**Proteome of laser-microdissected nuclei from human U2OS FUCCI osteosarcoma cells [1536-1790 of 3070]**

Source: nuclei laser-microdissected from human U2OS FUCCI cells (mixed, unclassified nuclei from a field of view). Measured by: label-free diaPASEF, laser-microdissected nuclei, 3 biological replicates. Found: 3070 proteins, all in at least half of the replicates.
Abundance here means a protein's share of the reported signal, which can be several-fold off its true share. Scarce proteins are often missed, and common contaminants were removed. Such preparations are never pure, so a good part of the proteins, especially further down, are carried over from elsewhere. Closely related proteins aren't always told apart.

Rank	Symbol	Name	Amount (ppm)	Annotated in
1536	NEPRO	Nucleolus and neural progenitor protein	120	nucleus and nucleolus
1537	SLC2A3/SLC2A14	Solute carrier family 2, facilitated glucose transporter member 3	120	cell membrane and perikaryon
1538	CLIC4	Chloride intracellular channel protein 4	120	cytoplasm and cytoskeleton
1539	OGFR	Opioid growth factor receptor	120	cytoplasm and nucleus
1540	SPR	Sepiapterin reductase	120	cytoplasm
1541	RAE1	mRNA export factor RAE1	120	cytoplasm and nucleus
1542	CORO1C	Coronin-1C	120	cell membrane and cell projection
1543	OIP5	Protein Mis18-beta	120	nucleus and chromosome
1544	EP400	E1A-binding protein p400	120	nucleus
1545	FNBP4	Formin-binding protein 4	120	
1546	THOC1	THO complex subunit 1	120	nucleus and nucleoplasm
1547	COMT	Catechol O-methyltransferase	120	cytoplasm and cell membrane
1548	PRDX4	Peroxiredoxin-4	120	cytoplasm and endoplasmic reticulum
1549	MON2	Protein MON2 homolog	120	early endosome membrane
1550	ERCC4	DNA repair endonuclease XPF	120	nucleus and chromosome
1551	CRIP2	Cysteine-rich protein 2	120	
1552	NCKAP1	Nck-associated protein 1	120	cell membrane and cell projection
1553	HARS1	Histidine--tRNA ligase, cytoplasmic	120	cytoplasm
1554	GINS1	DNA replication complex GINS protein PSF1	120	nucleus and chromosome
1555	TSPYL5	Testis-specific Y-encoded-like protein 5	120	
1556	EPHX1	Epoxide hydrolase 1	120	microsome membrane and endoplasmic reticulum
1557	MIS18BP1	Mis18-binding protein 1	120	nucleus and chromosome
1558	TOMM40	Mitochondrial import receptor subunit TOM40 homolog	120	mitochondrion
1559	MDN1	Midasin	110	nucleus and nucleolus
1560	TERF2IP	Telomeric repeat-binding factor 2-interacting protein 1	110	nucleus and cytoplasm
1561	RDH11	Retinol dehydrogenase 11	110	endoplasmic reticulum
1562	WDR75	WD repeat-containing protein 75	110	nucleus and nucleolus
1563	VIRMA	Protein virilizer homolog	110	nucleus and nucleoplasm
1564	NUP37	Nucleoporin Nup37	110	chromosome and centromere
1565	AFF4	AF4/FMR2 family member 4	110	nucleus and chromosome
1566	WDR48	WD repeat-containing protein 48	110	nucleus and cytoplasm
1567	ZYX	Zyxin	110	cytoplasm and cytoskeleton
1568	ERCC3	General transcription and DNA repair factor IIH helicase/translocase subunit XPB	110	nucleus
1569	PTPN11	Tyrosine-protein phosphatase non-receptor type 11	110	cytoplasm and nucleus
1570	FOXK2	Forkhead box protein K2	110	nucleus and cytoplasm
1571	TRRAP	Transformation/transcription domain-associated protein	110	nucleus
1572	SMARCAD1	SWI/SNF-related matrix-associated actin-dependent regulator of chromatin subfamily A containing DEAD/H box 1	110	nucleus and chromosome
1573	NCAPG2	Condensin-2 complex subunit G2	110	nucleus
1574	CDK7	Cyclin-dependent kinase 7	110	nucleus and cytoplasm
1575	MED17	Mediator of RNA polymerase II transcription subunit 17	110	nucleus
1576	RPS27	Small ribosomal subunit protein eS27	110	cytoplasm and nucleus
1577	PTBP3	Polypyrimidine tract-binding protein 3	110	
1578	FBXL18	F-box/LRR-repeat protein 18	110	
1579	ARF3/ARF1	ADP-ribosylation factor 3	110	Golgi and cytoplasm
1580	NOP9	Nucleolar protein 9	110	
1581	MMTAG2	Multiple myeloma tumor-associated protein 2	110	
1582	RAD21	Double-strand-break repair protein rad21 homolog	110	nucleus and chromosome
1583	CWC22	Pre-mRNA-splicing factor CWC22 homolog	110	nucleus
1584	RIF1	Telomere-associated protein RIF1	110	nucleus and chromosome
1585	LIMA1	LIM domain and actin-binding protein 1	110	cytoplasm and cell junction
1586	NIPBL	Nipped-B-like protein	110	nucleus and chromosome
1587	EXOSC7	Exosome complex component RRP42	110	nucleus and nucleolus
1588	DAP3	Small ribosomal subunit protein mS29	110	mitochondrion
1589	CKAP5	Cytoskeleton-associated protein 5	110	cytoplasm and cytoskeleton
1590	POLB	DNA polymerase beta	110	nucleus and cytoplasm
1591	SRBD1	S1 RNA-binding domain-containing protein 1	110	
1592	RBBP6	E3 ubiquitin-protein ligase RBBP6	110	nucleus and nucleolus
1593	HELLS	Lymphoid-specific helicase	110	nucleus
1594	C9orf78	Splicing factor C9orf78	110	nucleus and chromosome
1595	NDUFA4	Cytochrome c oxidase subunit NDUFA4	110	mitochondrion
1596	TMCO1	Calcium load-activated calcium channel	110	endoplasmic reticulum and Golgi
1597	MRGBP	MRG/MORF4L-binding protein	110	nucleus
1598	USP11	Ubiquitin carboxyl-terminal hydrolase 11	110	nucleus and cytoplasm
1599	PRPF38B	Pre-mRNA-splicing factor 38B	110	nucleus
1600	ERLIN2	Erlin-2	110	endoplasmic reticulum
1601	ACO2	Aconitate hydratase, mitochondrial	110	mitochondrion
1602	VPS72	Vacuolar protein sorting-associated protein 72 homolog	110	nucleus
1603	TLK2	Serine/threonine-protein kinase tousled-like 2	110	nucleus and nucleoplasm
1604	UGGT1	UDP-glucose:glycoprotein glucosyltransferase 1	110	endoplasmic reticulum
1605	GOLGA2	Golgin subfamily A member 2	110	Golgi and endoplasmic reticulum
1606	RABL3	Rab-like protein 3	110	
1607	MGAT2	Alpha-1,6-mannosyl-glycoprotein 2-beta-N-acetylglucosaminyltransferase	110	Golgi
1608	EIF3I	Eukaryotic translation initiation factor 3 subunit I	110	cytoplasm
1609	DNM1L	Dynamin-1-like protein	110	cytoplasm and cytosol
1610	MED27	Mediator of RNA polymerase II transcription subunit 27	110	nucleus
1611	CEP131	Centrosomal protein of 131 kDa	110	cytoplasm and cytoskeleton
1612	GTF2E2	Transcription initiation factor IIE subunit beta	110	nucleus
1613	MRPL19	Large ribosomal subunit protein bL19m	110	mitochondrion
1614	NOC4L	Nucleolar complex protein 4 homolog	110	nucleus and nucleolus
1615	SNX3	Sorting nexin-3	110	early endosome and cytoplasmic vesicle
1616	NSA2	Ribosome biogenesis protein NSA2 homolog	110	nucleus and nucleolus
1617	NDUFA9	NADH dehydrogenase [ubiquinone] 1 alpha subcomplex subunit 9, mitochondrial	110	mitochondrion
1618	ILVBL	2-hydroxyacyl-CoA lyase 2	110	endoplasmic reticulum
1619	EIF2A	Eukaryotic translation initiation factor 2A	110	
1620	COTL1	Coactosin-like protein	110	cytoplasm and cytoskeleton
1621	HIP1R	Huntingtin-interacting protein 1-related protein	110	cytoplasm and perinuclear region
1622	POLR3G	DNA-directed RNA polymerase III subunit RPC7	110	nucleus and cytoplasm
1623	PPP2R5D	Serine/threonine-protein phosphatase 2A 56 kDa regulatory subunit delta isoform	110	cytoplasm and nucleus
1624	MCMBP	Mini-chromosome maintenance complex-binding protein	110	nucleus
1625	XPO7	Exportin-7	110	cytoplasm and nucleus
1626	LRWD1	Leucine-rich repeat and WD repeat-containing protein 1	110	nucleus and chromosome
1627	ELOA	Elongin-A	110	nucleus
1628	LYAR	Cell growth-regulating nucleolar protein	110	nucleus and nucleolus
1629	BZW2	eIF5-mimic protein 1	110	cytoplasm
1630	TIPRL	TIP41-like protein	110	cytoplasm
1631	VAT1	Synaptic vesicle membrane protein VAT-1 homolog	110	cytoplasm and mitochondrion
1632	DLGAP5	Disks large-associated protein 5	110	nucleus and cytoplasm
1633	KIF22	Kinesin-like protein KIF22	110	nucleus and cytoplasm
1634	ECHDC1	Ethylmalonyl-CoA decarboxylase	110	cytoplasm and cytosol
1635	HNRNPLL	Heterogeneous nuclear ribonucleoprotein L-like	110	
1636	PSMB3	Proteasome subunit beta type-3	110	cytoplasm and nucleus
1637	RHOT2	Mitochondrial Rho GTPase 2	110	mitochondrion
1638	ISOC1	Isochorismatase domain-containing protein 1	110	
1639	NUDT16L1	Tudor-interacting repair regulator protein	110	nucleus
1640	BTF3L4	Transcription factor BTF3 homolog 4	110	
1641	FADS2	Acyl-CoA 6-desaturase	110	endoplasmic reticulum
1642	NAPA	Alpha-soluble NSF attachment protein	110	cell membrane
1643	XPOT	Exportin-T	110	nucleus and cytoplasm
1644	PSMD4	26S proteasome non-ATPase regulatory subunit 4	110	
1645	ATP5ME	ATP synthase F(0) complex subunit e, mitochondrial	110	mitochondrion
1646	PRRC2A	Protein PRRC2A	110	cytoplasm and nucleus
1647	NSFL1C	NSFL1 cofactor p47	110	nucleus and Golgi
1648	PHF23	PHD finger protein 23	110	nucleus and cytoplasm
1649	PYGB	Glycogen phosphorylase, brain form	110	
1650	CBX8	Chromobox protein homolog 8	110	nucleus
1651	AASDHPPT	L-aminoadipate-semialdehyde dehydrogenase-phosphopantetheinyl transferase	110	cytoplasm and cytosol
1652	PFKL	ATP-dependent 6-phosphofructokinase, liver type	110	cytoplasm
1653	THOC6	THO complex subunit 6	110	nucleus
1654	DRG1	Developmentally-regulated GTP-binding protein 1	110	nucleus and cytoplasm
1655	SDHA	Succinate dehydrogenase [ubiquinone] flavoprotein subunit, mitochondrial	110	mitochondrion
1656	RSRC1	Serine/Arginine-related protein 53	110	nucleus and cytoplasm
1657	DHX38	Pre-mRNA-splicing factor ATP-dependent RNA helicase PRP16	110	nucleus
1658	PDXP	Chronophin	110	cytoplasm and cytosol
1659	PRPF38A	Pre-mRNA-splicing factor 38A	110	nucleus
1660	MORC2	ATPase MORC2	110	nucleus and cytoplasm
1661	DNAAF5	Dynein axonemal assembly factor 5	110	cytoplasm and dynein axonemal particle
1662	CYFIP1	Cytoplasmic FMR1-interacting protein 1	110	cytoplasm and perinuclear region
1663	COPS6	COP9 signalosome complex subunit 6	110	nucleus and cytoplasm
1664	HSDL1	Inactive hydroxysteroid dehydrogenase-like protein 1	110	mitochondrion
1665	CARS1	Cysteine--tRNA ligase, cytoplasmic	110	cytoplasm
1666	GTF2F1	General transcription factor IIF subunit 1	110	nucleus
1667	AARS1	Alanine--tRNA ligase, cytoplasmic	110	cytoplasm and nucleus
1668	INF2	Inverted formin-2	110	cytoplasm and perinuclear region
1669	CUL3	Cullin-3	110	nucleus and Golgi
1670	CWC27	Spliceosome-associated protein CWC27 homolog	110	nucleus
1671	TRAPPC3	Trafficking protein particle complex subunit 3	110	Golgi and endoplasmic reticulum
1672	NEK7	Serine/threonine-protein kinase Nek7	110	nucleus and cytoplasm
1673	CCDC137	Coiled-coil domain-containing protein 137	110	chromosome
1674	RBM6	RNA-binding protein 6	100	nucleus
1675	LIN7C	Protein lin-7 homolog C	100	cell membrane and basolateral cell membrane
1676	AP2B1/AP1B1	AP-2 complex subunit beta	100	cell membrane and membrane
1677	LMAN2L	VIP36-like protein	100	endoplasmic reticulum and Golgi
1678	SKIC8	Superkiller complex protein 8	100	nucleus and cytoplasm
1679	MED1	Mediator of RNA polymerase II transcription subunit 1	100	nucleus
1680	LRRC40	Leucine-rich repeat-containing protein 40	100	
1681	ABT1	Activator of basal transcription 1	100	nucleus and nucleolus
1682	CCNH	Cyclin-H	100	nucleus
1683	CLP1	Polyribonucleotide 5'-hydroxyl-kinase Clp1	100	nucleus
1684	GSPT1/GSPT2	Eukaryotic peptide chain release factor GTP-binding subunit ERF3A	100	
1685	MIDEAS	Mitotic deacetylase-associated SANT domain protein	100	nucleus
1686	MAGEB2	Melanoma-associated antigen B2	100	
1687	PAPOLG	Poly(A) polymerase gamma	100	nucleus
1688	RER1	Protein RER1	100	Golgi
1689	SUZ12	Polycomb protein SUZ12	100	nucleus
1690	MTDH	Protein LYRIC	100	endoplasmic reticulum and nucleus
1691	RBFOX2/RBFOX1	RNA binding protein fox-1 homolog 2	100	nucleus and cytoplasm
1692	OSBPL10	Oxysterol-binding protein-related protein 10	100	cytoplasm and cytoskeleton
1693	FKBP9	Peptidyl-prolyl cis-trans isomerase FKBP9	100	endoplasmic reticulum
1694	PDCD6IP	Programmed cell death 6-interacting protein	100	cytoplasm and cytosol
1695	NMT1	Glycylpeptide N-tetradecanoyltransferase 1	100	cytoplasm and cytosol
1696	LEO1	RNA polymerase-associated protein LEO1	100	nucleus
1697	USP48	Ubiquitin carboxyl-terminal hydrolase 48	100	cytoplasm and nucleus
1698	HADH	Hydroxyacyl-coenzyme A dehydrogenase, mitochondrial	100	mitochondrion
1699	MYH10	Myosin-10	100	cell projection and lamellipodium
1700	STOML2	Stomatin-like protein 2, mitochondrial	100	cell membrane and mitochondrion
1701	PPP1R12A	Protein phosphatase 1 regulatory subunit 12A	100	cytoplasm and cytoskeleton
1702	METTL14	N(6)-adenosine-methyltransferase non-catalytic subunit METTL14	100	nucleus
1703	TMEM201	Transmembrane protein 201	100	nucleus and cytoplasm
1704	SMC5	Structural maintenance of chromosomes protein 5	100	nucleus and chromosome
1705	EP300/CREBBP	Histone acetyltransferase p300	100	cytoplasm and nucleus
1706	PUS1	Pseudouridylate synthase 1 homolog	100	mitochondrion and nucleus
1707	PRP4K	Serine/threonine-protein kinase PRP4 homolog	100	nucleus and chromosome
1708	ABCE1	ATP-binding cassette sub-family E member 1	100	cytoplasm and mitochondrion
1709	ATP6V1E1	V-type proton ATPase subunit E 1	100	apical cell membrane and cytoplasmic vesicle
1710	NOP10	H/ACA ribonucleoprotein complex subunit 3	100	nucleus and nucleolus
1711	ZHX2	Zinc fingers and homeoboxes protein 2	100	nucleus
1712	RAB2A	Ras-related protein Rab-2A	100	endoplasmic reticulum and melanosome
1713	ATM	Serine-protein kinase ATM	100	nucleus and cytoplasmic vesicle
1714	SIRT1	NAD-dependent protein deacetylase sirtuin-1	100	nucleus and pml body
1715	PRCC	Proline-rich protein PRCC	100	nucleus
1716	GALK1	Galactokinase	100	
1717	MAGEC1	Melanoma-associated antigen C1	100	cytoplasm
1718	RAD18	E3 ubiquitin-protein ligase RAD18	100	nucleus and cytoplasm
1719	ATIC	Bifunctional purine biosynthesis protein ATIC	100	cytoplasm and cytosol
1720	CSTF2T	Cleavage stimulation factor subunit 2 tau variant	100	nucleus
1721	SCAF11	Protein SCAF11	100	nucleus
1722	YBX1	Y-box-binding protein 1	100	cytoplasm and nucleus
1723	ZMYM2	Zinc finger MYM-type protein 2	100	nucleus
1724	CD9	CD9 antigen	100	cell membrane and membrane
1725	PPWD1	Peptidylprolyl isomerase domain and WD repeat-containing protein 1	100	nucleus
1726	COPG2	Coatomer subunit gamma-2	100	cytoplasm and cytosol
1727	FKBP5	Peptidyl-prolyl cis-trans isomerase FKBP5	100	cytoplasm and nucleus
1728	ISY1	Pre-mRNA-splicing factor ISY1 homolog	100	nucleus
1729	MRPL12	Large ribosomal subunit protein bL12m	100	mitochondrion
1730	POLR3E	DNA-directed RNA polymerase III subunit RPC5	100	nucleus
1731	DHX37	Probable ATP-dependent RNA helicase DHX37	100	nucleus and nucleolus
1732	TAF6	Transcription initiation factor TFIID subunit 6	100	nucleus
1733	EIF5	Eukaryotic translation initiation factor 5	100	cytoplasm
1734	AK1	Adenylate kinase isoenzyme 1	100	cytoplasm
1735	UBE4B	Ubiquitin conjugation factor E4 B	100	cytoplasm and nucleus
1736	DFFA	DNA fragmentation factor subunit alpha	100	cytoplasm
1737	NTPCR	Cancer-related nucleoside-triphosphatase	100	
1738	TRIM33	E3 ubiquitin-protein ligase TRIM33	100	nucleus
1739	NANS	N-acetylneuraminate-9-phosphate synthase	100	
1740	SUGP1	SURP and G-patch domain-containing protein 1	100	nucleus
1741	IRF2BP1	Interferon regulatory factor 2-binding protein 1	99	nucleus
1742	KIF20A	Kinesin-like protein KIF20A	99	Golgi and cytoplasm
1743	COPS2	COP9 signalosome complex subunit 2	99	cytoplasm and nucleus
1744	RAB1B	Ras-related protein Rab-1B	99	cytoplasm and membrane
1745	RAB5B	Ras-related protein Rab-5B	99	cell membrane and early endosome membrane
1746	SCAF4	SR-related and CTD-associated factor 4	99	nucleus
1747	CDC23	Cell division cycle protein 23 homolog	99	
1748	BRD8	Bromodomain-containing protein 8	99	nucleus
1749	RCOR1	REST corepressor 1	99	nucleus
1750	SMARCD1	SWI/SNF-related matrix-associated actin-dependent regulator of chromatin subfamily D member 1	99	nucleus
1751	SNRNP27	U4/U6.U5 small nuclear ribonucleoprotein 27 kDa protein	98	nucleus
1752	POGZ	Pogo transposable element with ZNF domain	98	nucleus and chromosome
1753	EIF1AY/EIF1AX	Eukaryotic translation initiation factor 1A, Y-chromosomal	98	cytoplasm
1754	UBE2S	Ubiquitin-conjugating enzyme E2 S	98	
1755	THOC3	THO complex subunit 3	98	nucleus
1756	RXRB	Retinoic acid receptor RXR-beta	98	nucleus and cytoplasm
1757	RNGTT	mRNA-capping enzyme	98	nucleus
1758	CMSS1	Protein CMSS1	98	
1759	ETV6	Transcription factor ETV6	98	nucleus
1760	PCK2	Phosphoenolpyruvate carboxykinase [GTP], mitochondrial	98	mitochondrion
1761	ETFA	Electron transfer flavoprotein subunit alpha, mitochondrial	98	mitochondrion
1762	AIMP1	Aminoacyl tRNA synthase complex-interacting multifunctional protein 1	98	nucleus and cytoplasm
1763	ZNF185	Zinc finger protein 185	98	cytoplasm and cytoskeleton
1764	SAR1A	Small COPII coat GTPase SAR1A	98	endoplasmic reticulum and Golgi
1765	LRRC42	Leucine-rich repeat-containing protein 42	98	
1766	MED16	Mediator of RNA polymerase II transcription subunit 16	98	nucleus
1767	ECI1	Enoyl-CoA delta isomerase 1, mitochondrial	97	mitochondrion
1768	MEMO1	Protein MEMO1	97	
1769	SCCPDH	Saccharopine dehydrogenase-like oxidoreductase	97	
1770	UBR7	Putative E3 ubiquitin-protein ligase UBR7	97	
1771	SFXN1	Sideroflexin-1	97	mitochondrion
1772	STAT3	Signal transducer and activator of transcription 3	97	cytoplasm and nucleus
1773	PSME1	Proteasome activator complex subunit 1	97	
1774	ERP44	Endoplasmic reticulum resident protein 44	97	endoplasmic reticulum
1775	SLC25A12/SLC25A13	Electrogenic aspartate/glutamate antiporter SLC25A12, mitochondrial	97	mitochondrion
1776	PPP1R18	Phostensin	97	cytoplasm and cytoskeleton
1777	BTAF1	TATA-binding protein-associated factor 172	97	nucleus
1778	NDUFV2	NADH dehydrogenase [ubiquinone] flavoprotein 2, mitochondrial	97	mitochondrion
1779	RANBP10	Ran-binding protein 10	96	cytoplasm and cytosol
1780	SORT1	Sortilin	96	Golgi and endosome membrane
1781	EIF2B4	Translation initiation factor eIF2B subunit delta	96	cytoplasm and cytosol
1782	PHF3	PHD finger protein 3	96	
1783	INTS5	Integrator complex subunit 5	96	nucleus and cytoplasm
1784	SLC25A10	Mitochondrial dicarboxylate carrier	96	mitochondrion
1785	SAP30L	Histone deacetylase complex subunit SAP30L	96	nucleus and nucleolus
1786	MTHFD2	Bifunctional methylenetetrahydrofolate dehydrogenase/cyclohydrolase, mitochondrial	96	mitochondrion
1787	GINS4	DNA replication complex GINS protein SLD5	95	nucleus and chromosome
1788	PPAT	Amidophosphoribosyltransferase	95	
1789	MBNL1	Muscleblind-like protein 1	95	nucleus and cytoplasm
1790	GPATCH4	G patch domain-containing protein 4	95	